## MAGED2 (MAGE family member D2) in Chlorocebus sabaeus

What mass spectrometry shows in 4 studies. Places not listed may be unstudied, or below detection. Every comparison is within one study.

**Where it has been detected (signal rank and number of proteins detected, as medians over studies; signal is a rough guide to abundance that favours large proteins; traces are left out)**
COS-7 cells	no. 1100 of 7900 (1 study)
Vero E6 cells	no. 970 of 5100 (2 studies, 940 to 1000)
Vero E6 cells (Chlorocebus sabaeus with Severe acute respiratory syndrome coronavirus 2)	no. 1300 of 4400 (3 studies, 610 to 1700)